Proteome changes after doxycycline-induced EWSR1-FLI1 knockdown in human CHLA-10 Ewing sarcoma cells (rows 1–243 of 486)

CHLA-10 Ewing sarcoma cells carrying a doxycycline-inducible shRNA against the EWSR1-FLI1 fusion were cultured with doxycycline for 96 hours and compared with untreated cells. EWSR1-FLI1 is the tumour-defining chimeric transcription factor, and its removal reveals the proteins it supports or suppresses. Whole-cell lysates were measured by label-free data-independent acquisition.

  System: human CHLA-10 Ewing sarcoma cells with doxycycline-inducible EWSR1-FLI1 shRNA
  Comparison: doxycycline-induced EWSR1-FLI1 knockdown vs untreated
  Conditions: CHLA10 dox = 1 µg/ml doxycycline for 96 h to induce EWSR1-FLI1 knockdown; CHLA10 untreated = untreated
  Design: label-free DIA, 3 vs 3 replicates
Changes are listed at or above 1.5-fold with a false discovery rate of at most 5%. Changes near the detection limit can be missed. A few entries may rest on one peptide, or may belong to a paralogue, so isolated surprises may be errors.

Of 5345 proteins tested, 263 were higher and 223 lower in “CHLA10 dox” than in “CHLA10 untreated”.

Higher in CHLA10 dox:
gene name	protein id	name	fold change	replicates agreeing
SMPX	Q9UHP9	Small muscular protein	27-fold	3/3
GRAMD1A	Q96CP6	Protein Aster-A	13-fold	3/3
PIP5K1A	Q99755	Phosphatidylinositol 4-phosphate 5-kinase type-1 alpha	6.9-fold	3/3
COL16A1	Q07092	Collagen alpha-1(XVI) chain	6.7-fold	3/3
CDH6	P55285	Cadherin-6	5.9-fold	3/3
SYNE1	Q8NF91	Nesprin-1	5.8-fold	3/3
ALDH1A1	P00352	Aldehyde dehydrogenase 1A1	5.6-fold	3/3
PRND	Q9UKY0	Prion-like protein doppel	5.5-fold	3/3
IGFBP5	P24593	Insulin-like growth factor-binding protein 5	5.4-fold	3/3
APBA1	Q02410	Amyloid-beta A4 precursor protein-binding family A member 1	4.9-fold	3/3
AHR	P35869	Aryl hydrocarbon receptor	4.5-fold	3/3
CCN1	O00622	CCN family member 1	3.9-fold	3/3
ADGRG2	Q8IZP9	Adhesion G-protein coupled receptor G2	3.8-fold	3/3
ATP2B1	P20020	Plasma membrane calcium-transporting ATPase 1	3.3-fold	3/3
SAP25	Q8TEE9	Histone deacetylase complex subunit SAP25	3.2-fold	3/3
PRRX1	P54821	Paired mesoderm homeobox protein 1	3.1-fold	3/3
ISLR	O14498	Immunoglobulin superfamily containing leucine-rich repeat protein	3-fold	3/3
CASP9	P55211	Caspase-9	2.9-fold	3/3
SRGAP1	Q7Z6B7	SLIT-ROBO Rho GTPase-activating protein 1	2.9-fold	3/3
ANO10	Q9NW15	Anoctamin-10	2.9-fold	3/3
STRA6	Q9BX79	Receptor for retinol uptake STRA6	2.9-fold	3/3
KIT	P10721	Mast/stem cell growth factor receptor Kit	2.7-fold	3/3
KIF20A	O95235	Kinesin-like protein KIF20A	2.7-fold	3/3
ABHD17B	Q5VST6	Alpha/beta hydrolase domain-containing protein 17B	2.7-fold	3/3
MDK	P21741	Midkine	2.7-fold	3/3
SELENBP1	Q13228	Methanethiol oxidase	2.6-fold	3/3
CUL7	Q14999	Cullin-7	2.6-fold	3/3
MAST3	O60307	Microtubule-associated serine/threonine-protein kinase 3	2.6-fold	3/3
GBP2	P32456	Guanylate-binding protein 2	2.6-fold	3/3
ARHGAP31	Q2M1Z3	Rho GTPase-activating protein 31	2.5-fold	3/3
FZD1	Q9UP38	Frizzled-1	2.5-fold	3/3
CCDC158	Q5M9N0	Coiled-coil domain-containing protein 158	2.5-fold	3/3
UBE2E2	Q96LR5	Ubiquitin-conjugating enzyme E2 E2	2.5-fold	3/3
ZNF766	Q5HY98	Zinc finger protein 766	2.5-fold	3/3
VIM	P08670	Vimentin	2.5-fold	3/3
IGFBP2	P18065	Insulin-like growth factor-binding protein 2	2.5-fold	3/3
TIPARP	Q7Z3E1	Protein mono-ADP-ribosyltransferase TIPARP	2.5-fold	3/3
EHD2	Q9NZN4	EH domain-containing protein 2	2.4-fold	3/3
COL3A1	P02461	Collagen alpha-1(III) chain	2.4-fold	3/3
PRKCA	P17252	Protein kinase C alpha type	2.4-fold	3/3
GNG12	Q9UBI6	Guanine nucleotide-binding protein G(I)/G(S)/G(O) subunit gamma-12	2.4-fold	3/3
NPTN	Q9Y639	Neuroplastin	2.4-fold	3/3
STING1	Q86WV6	Stimulator of interferon genes protein	2.4-fold	3/3
JAM2	P57087	Junctional adhesion molecule B	2.4-fold	3/3
FKBP7	Q9Y680	Peptidyl-prolyl cis-trans isomerase FKBP7	2.4-fold	3/3
DES	P17661	Desmin	2.3-fold	3/3
PLIN1	O60240	Perilipin-1	2.3-fold	3/3
ITPR1	Q14643	Inositol 1,4,5-trisphosphate-gated calcium channel ITPR1	2.3-fold	3/3
KCTD12	Q96CX2	BTB/POZ domain-containing protein KCTD12	2.3-fold	3/3
CADM1	Q9BY67	Cell adhesion molecule 1	2.3-fold	3/3
SCN7A	Q01118	Sodium channel protein type 7 subunit alpha	2.3-fold	3/3
SGF29	Q96ES7	SAGA-associated factor 29	2.3-fold	3/3
DUOX1	Q9NRD9	Dual oxidase 1	2.2-fold	3/3
SOD1	P00441	Superoxide dismutase [Cu-Zn]	2.2-fold	3/3
CP	P00450	Ceruloplasmin	2.2-fold	3/3
NUF2	Q9BZD4	Kinetochore protein Nuf2	2.2-fold	3/3
GSDMA	Q96QA5	Gasdermin-A	2.2-fold	3/3
PALM	O75781	Paralemmin-1	2.2-fold	3/3
PRKAR2B	P31323	cAMP-dependent protein kinase type II-beta regulatory subunit	2.2-fold	3/3
SSC5D	A1L4H1	Soluble scavenger receptor cysteine-rich domain-containing protein SSC5D	2.2-fold	3/3
BCL9	O00512	B-cell CLL/lymphoma 9 protein	2.2-fold	3/3
EPHA4	P54764	Ephrin type-A receptor 4	2.2-fold	3/3
NIN	Q8N4C6	Ninein	2.2-fold	3/3
PATJ	Q8NI35	InaD-like protein	2.2-fold	3/3
ZFYVE1	Q9HBF4	Zinc finger FYVE domain-containing protein 1	2.2-fold	3/3
UBN1	Q9NPG3	Ubinuclein-1	2.1-fold	3/3
CES4A	Q5XG92	Carboxylesterase 4A	2.1-fold	3/3
YAP1	P46937	Transcriptional coactivator YAP1	2.1-fold	3/3
CFAP74	Q9C0B2	Cilia- and flagella-associated protein 74	2.1-fold	3/3
F10	P00742	Coagulation factor X	2.1-fold	3/3
QKI	Q96PU8	KH domain-containing RNA-binding protein QKI	2.1-fold	3/3
ATP1B1	P05026	Sodium/potassium-transporting ATPase subunit beta-1	2.1-fold	3/3
PIWIL1	Q96J94	Piwi-like protein 1	2.1-fold	3/3
TUSC3	Q13454	Dolichyl-diphosphooligosaccharide--protein glycosyltransferase subunit TUSC3	2.1-fold	3/3
S100B	P04271	Protein S100-B	2.1-fold	3/3
PARP9	Q8IXQ6	Protein mono-ADP-ribosyltransferase PARP9	2.1-fold	3/3
ARSA	P15289	Arylsulfatase A	2.1-fold	3/3
NRCAM	Q92823	Neuronal cell adhesion molecule	2.1-fold	3/3
PCLO	Q9Y6V0	Protein piccolo	2.1-fold	3/3
MED4	Q9NPJ6	Mediator of RNA polymerase II transcription subunit 4	2-fold	3/3
CD59	P13987	CD59 glycoprotein	2-fold	3/3
UBE2E3	Q969T4	Ubiquitin-conjugating enzyme E2 E3	2-fold	3/3
SETD7	Q8WTS6	Histone-lysine N-methyltransferase SETD7	2-fold	3/3
CD248	Q9HCU0	Endosialin	2-fold	3/3
LGALS9	O00182	Galectin-9	2-fold	3/3
RBMS1	P29558	RNA-binding motif, single-stranded-interacting protein 1	2-fold	3/3
PLXNA3	P51805	Plexin-A3	2-fold	3/3
OTUD6B	Q8N6M0	Deubiquitinase OTUD6B	2-fold	3/3
SLC37A3	Q8NCC5	Sugar phosphate exchanger 3	2-fold	3/3
RALGPS2	Q86X27	Ras-specific guanine nucleotide-releasing factor RalGPS2	2-fold	3/3
RRBP1	Q9P2E9	Ribosome-binding protein 1	2-fold	3/3
ADGRA3	Q8IWK6	Adhesion G protein-coupled receptor A3	2-fold	3/3
ABI2	Q9NYB9	Abl interactor 2	2-fold	3/3
CALD1	Q05682	Caldesmon	2-fold	3/3
SPARC	P09486	SPARC	2-fold	3/3
RBM46	Q8TBY0	Probable RNA-binding protein 46	1.9-fold	3/3
NEK10	Q6ZWH5	Serine/threonine-protein kinase Nek10	1.9-fold	3/3
FGR	P09769	Tyrosine-protein kinase Fgr	1.9-fold	3/3
DNAH5	Q8TE73	Dynein axonemal heavy chain 5	1.9-fold	3/3
COG6	Q9Y2V7	Conserved oligomeric Golgi complex subunit 6	1.9-fold	3/3
SSBP3	Q9BWW4	Single-stranded DNA-binding protein 3	1.9-fold	3/3
ADIPOR1	Q96A54	Adiponectin receptor protein 1	1.9-fold	3/3
SHROOM3	Q8TF72	Protein Shroom3	1.9-fold	3/3
HSPA12B	Q96MM6	Heat shock 70 kDa protein 12B	1.9-fold	3/3
NDUFB7	P17568	NADH dehydrogenase [ubiquinone] 1 beta subcomplex subunit 7	1.9-fold	3/3
EHD3	Q9NZN3	EH domain-containing protein 3	1.9-fold	3/3
IPO8	O15397	Importin-8	1.9-fold	3/3
PSAP	P07602	Prosaposin	1.9-fold	3/3
F9	P00740	Coagulation factor IX	1.9-fold	3/3
NFIA	Q12857	Nuclear factor 1 A-type	1.9-fold	3/3
CLEC14A	Q86T13	C-type lectin domain family 14 member A	1.9-fold	3/3
RENBP	P51606	N-acylglucosamine 2-epimerase	1.9-fold	3/3
MPZL1	O95297	Myelin protein zero-like protein 1	1.9-fold	3/3
HMGXB3	Q12766	HMG domain-containing protein 3	1.9-fold	3/3
CHRD	Q9H2X0	Chordin	1.9-fold	3/3
DDX43	Q9NXZ2	Probable ATP-dependent RNA helicase DDX43	1.9-fold	3/3
DCLK1	O15075	Serine/threonine-protein kinase DCLK1	1.9-fold	3/3
biognosys	Biognosys		1.8-fold	3/3
USP15	Q9Y4E8	Ubiquitin carboxyl-terminal hydrolase 15	1.8-fold	3/3
GZMM	P51124	Granzyme M	1.8-fold	3/3
CNN3	Q15417	Calponin-3	1.8-fold	3/3
SEMA3A	Q14563	Semaphorin-3A	1.8-fold	3/3

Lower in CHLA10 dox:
gene	accession	protein	fold change	replicates agreeing
TRIM67	Q6ZTA4	Tripartite motif-containing protein 67	8.6-fold	3/3
NEFM	P07197	Neurofilament medium polypeptide	7.2-fold	3/3
TRAM1	Q15629	Translocating chain-associated membrane protein 1	6.1-fold	3/3
CEBPB	P17676	CCAAT/enhancer-binding protein beta	5.5-fold	3/3
STUM	Q69YW2	Protein stum homolog	4.7-fold	3/3
TSHZ3	Q63HK5	Teashirt homolog 3	4-fold	3/3
CLDN1	O95832	Claudin-1	4-fold	3/3
SLC43A3	Q8NBI5	Equilibrative nucleobase transporter 1	4-fold	3/3
GFRA2	O00451	GDNF family receptor alpha-2	4-fold	3/3
NGFR	P08138	Tumor necrosis factor receptor superfamily member 16	4-fold	3/3
PKP1	Q13835	Plakophilin-1	3.6-fold	3/3
VPS39	Q96JC1	Vam6/Vps39-like protein	3.5-fold	3/3
NCCRP1	Q6ZVX7	F-box only protein 50	3.4-fold	3/3
TRHDE	Q9UKU6	Thyrotropin-releasing hormone-degrading ectoenzyme	3.3-fold	3/3
ZNF710	Q8N1W2	Zinc finger protein 710	3.3-fold	3/3
AMER2	Q8N7J2	APC membrane recruitment protein 2	3.2-fold	3/3
SYT6	Q5T7P8	Synaptotagmin-6	3.1-fold	3/3
PNMA2	Q9UL42	Paraneoplastic antigen Ma2	3.1-fold	3/3
CCNA2	P20248	Cyclin-A2	3.1-fold	3/3
ZBTB10	Q96DT7	Zinc finger and BTB domain-containing protein 10	3.1-fold	3/3
LRATD2	Q96KN1	Protein LRATD2	3-fold	3/3
SLC29A1	Q99808	Equilibrative nucleoside transporter 1	3-fold	3/3
EFHD1	Q9BUP0	EF-hand domain-containing protein D1	2.9-fold	3/3
GTF3C4	Q9UKN8	General transcription factor 3C polypeptide 4	2.8-fold	3/3
AFAP1	Q8N556	Actin filament-associated protein 1	2.8-fold	3/3
B2M	P61769	Beta-2-microglobulin	2.8-fold	3/3
IRAK4	Q9NWZ3	Interleukin-1 receptor-associated kinase 4	2.8-fold	3/3
MYO10	Q9HD67	Unconventional myosin-X	2.7-fold	3/3
KSR1	Q8IVT5	Kinase suppressor of Ras 1	2.7-fold	3/3
PHOSPHO1	Q8TCT1	Phosphoethanolamine/phosphocholine phosphatase	2.7-fold	3/3
TACC3	Q9Y6A5	Transforming acidic coiled-coil-containing protein 3	2.7-fold	3/3
EPN3	Q9H201	Epsin-3	2.7-fold	3/3
OLFML3	Q9NRN5	Olfactomedin-like protein 3	2.5-fold	3/3
DCDC2	Q9UHG0	Doublecortin domain-containing protein 2	2.5-fold	3/3
CCNB1	P14635	G2/mitotic-specific cyclin-B1	2.5-fold	3/3
FCGRT	P55899	IgG receptor FcRn large subunit p51	2.5-fold	3/3
AKAP12	Q02952	A-kinase anchor protein 12	2.5-fold	3/3
TPX2	Q9ULW0	Targeting protein for Xklp2	2.5-fold	3/3
TAX1BP3	O14907	Tax1-binding protein 3	2.5-fold	3/3
ITGA2B	P08514	Integrin alpha-IIb	2.4-fold	3/3
UBE2C	O00762	Ubiquitin-conjugating enzyme E2 C	2.4-fold	3/3
DGKB	Q9Y6T7	Diacylglycerol kinase beta	2.4-fold	3/3
USP54	Q70EL1	Ubiquitin carboxyl-terminal hydrolase 54	2.4-fold	3/3
BCL11B	Q9C0K0	B-cell lymphoma/leukemia 11B	2.4-fold	3/3
FBXW11	Q9UKB1	F-box/WD repeat-containing protein 11	2.3-fold	3/3
SLC1A4	P43007	Neutral amino acid transporter A	2.3-fold	3/3
SLBP	Q14493	Histone RNA hairpin-binding protein	2.3-fold	3/3
MED31	Q9Y3C7	Mediator of RNA polymerase II transcription subunit 31	2.3-fold	3/3
CES1	P23141	Liver carboxylesterase 1	2.3-fold	3/3
UAP1	Q16222	UDP-N-acetylhexosamine pyrophosphorylase	2.2-fold	3/3
ALPL	P05186	Alkaline phosphatase, tissue-nonspecific isozyme	2.2-fold	3/3
ERCC6L	Q2NKX8	DNA excision repair protein ERCC-6-like	2.2-fold	3/3
PSD4	Q8NDX1	PH and SEC7 domain-containing protein 4	2.2-fold	3/3
YBX3	P16989	Y-box-binding protein 3	2.2-fold	3/3
RPAP1	Q9BWH6	RNA polymerase II-associated protein 1	2.2-fold	3/3
FLI1	Q01543	Friend leukemia integration 1 transcription factor	2.2-fold	3/3
SLC39A14	Q15043	Metal cation symporter ZIP14	2.2-fold	3/3
KLF16	Q9BXK1	Krueppel-like factor 16	2.2-fold	3/3
NAF1	Q96HR8	H/ACA ribonucleoprotein complex non-core subunit NAF1	2.1-fold	3/3
HVCN1	Q96D96	Voltage-gated hydrogen channel 1	2.1-fold	3/3
TK1	P04183	Thymidine kinase, cytosolic	2.1-fold	3/3
AKAP1	Q92667	A-kinase anchor protein 1, mitochondrial	2.1-fold	3/3
SLC5A6	Q9Y289	Sodium-dependent multivitamin transporter	2.1-fold	3/3
BBS9	Q3SYG4	Protein PTHB1	2.1-fold	3/3
PTPRF	P10586	Receptor-type tyrosine-protein phosphatase F	2.1-fold	3/3
SLC7A6	Q92536	Y+L amino acid transporter 2	2.1-fold	3/3
RAB3IP	Q96QF0	Rab-3A-interacting protein	2.1-fold	3/3
NOTCH1	P46531	Neurogenic locus notch homolog protein 1	2.1-fold	3/3
CALB1	P05937	Calbindin	2-fold	3/3
RAPGEF6	Q8TEU7	Rap guanine nucleotide exchange factor 6	2-fold	3/3
PBK	Q96KB5	Lymphokine-activated killer T-cell-originated protein kinase	2-fold	3/3
CHORDC1	Q9UHD1	Cysteine and histidine-rich domain-containing protein 1	2-fold	3/3
CSRP1	P21291	Cysteine and glycine-rich protein 1	2-fold	3/3
GLT8D1	Q68CQ7	Glycosyltransferase 8 domain-containing protein 1	2-fold	3/3
CCDC8	Q9H0W5	Coiled-coil domain-containing protein 8	2-fold	3/3
JPH1	Q9HDC5	Junctophilin-1	2-fold	3/3
IMPDH1	P20839	Inosine-5'-monophosphate dehydrogenase 1	2-fold	3/3
PINX1	Q96BK5	PIN2/TERF1-interacting telomerase inhibitor 1	2-fold	3/3
UBE2S	Q16763	Ubiquitin-conjugating enzyme E2 S	1.9-fold	3/3
UBE2T	Q9NPD8	Ubiquitin-conjugating enzyme E2 T	1.9-fold	3/3
MAPT	P10636	Microtubule-associated protein tau	1.9-fold	3/3
TOP3B	O95985	DNA topoisomerase 3-beta-1	1.9-fold	3/3
RACGAP1	Q9H0H5	Rac GTPase-activating protein 1	1.9-fold	3/3
RRM2	P31350	Ribonucleoside-diphosphate reductase subunit M2	1.9-fold	3/3
PYCR1	P32322	Pyrroline-5-carboxylate reductase 1, mitochondrial	1.9-fold	3/3
TRIM4	Q9C037	E3 ubiquitin-protein ligase TRIM4	1.9-fold	3/3
BCAT1	P54687	Branched-chain-amino-acid aminotransferase, cytosolic	1.9-fold	3/3
KIF2C	Q99661	Kinesin-like protein KIF2C	1.9-fold	3/3
NAIP	Q13075	Baculoviral IAP repeat-containing protein 1	1.9-fold	3/3
CD320	Q9NPF0	CD320 antigen	1.9-fold	3/3
SNX18	Q96RF0	Sorting nexin-18	1.9-fold	3/3
TIPIN	Q9BVW5	TIMELESS-interacting protein	1.9-fold	3/3
PIAS2	O75928	E3 SUMO-protein ligase PIAS2	1.9-fold	3/3
EIF1	P41567	Eukaryotic translation initiation factor 1	1.9-fold	3/3
RNASEH2A	O75792	Ribonuclease H2 subunit A	1.8-fold	3/3
SPAST	Q9UBP0	Spastin	1.8-fold	3/3
SCAI	Q8N9R8	Protein SCAI	1.8-fold	3/3
DAB1	O75553	Disabled homolog 1	1.8-fold	3/3
SH3PXD2A	Q5TCZ1	SH3 and PX domain-containing protein 2A	1.8-fold	3/3
DUT	P33316	Deoxyuridine 5'-triphosphate nucleotidohydrolase, mitochondrial	1.8-fold	3/3
BMI1	P35226	Polycomb complex protein BMI-1	1.8-fold	3/3
ARK2N	Q96B23	Protein ARK2N	1.8-fold	3/3
KPNA2	P52292	Importin subunit alpha-1	1.8-fold	3/3
TFRC	P02786	Transferrin receptor protein 1	1.8-fold	3/3
PDCD2	Q16342	Programmed cell death protein 2	1.8-fold	3/3
IFITM3	Q01628	Interferon-induced transmembrane protein 3	1.8-fold	3/3
FERMT3	Q86UX7	Fermitin family homolog 3	1.8-fold	3/3
UTP6	Q9NYH9	U3 small nucleolar RNA-associated protein 6 homolog	1.8-fold	3/3
GSTM4	Q03013	Glutathione S-transferase Mu 4	1.8-fold	3/3
BUB1B	O60566	Mitotic checkpoint serine/threonine-protein kinase BUB1 beta	1.8-fold	3/3
CYP4F22	Q6NT55	Ultra-long-chain fatty acid omega-hydroxylase	1.7-fold	3/3
PCLAF	Q15004	PCNA-associated factor	1.7-fold	3/3
CDK1	P06493	Cyclin-dependent kinase 1	1.7-fold	3/3
YTHDF1	Q9BYJ9	YTH domain-containing family protein 1	1.7-fold	3/3
PUSL1	Q8N0Z8	tRNA pseudouridine synthase-like 1	1.7-fold	3/3
TOP2A	P11388	DNA topoisomerase 2-alpha	1.7-fold	3/3
CAV2	P51636	Caveolin-2	1.7-fold	3/3
TYMS	P04818	Thymidylate synthase	1.7-fold	3/3
MAD2L1	Q13257	Mitotic spindle assembly checkpoint protein MAD2A	1.7-fold	3/3
RGS10	O43665	Regulator of G-protein signaling 10	1.7-fold	3/3
INO80	Q9ULG1	Chromatin-remodeling ATPase INO80	1.7-fold	3/3

FLI1-derived signal falls after doxycycline, confirming knockdown of the fusion. Neural proteins such as NEFM, TRIM67 and GFRA2 decrease along with NGFR, cyclin A2 and BMI1. Mesenchymal regulators PRRX1, IGFBP5 and CCN1 and the retinoid enzyme ALDH1A1 increase.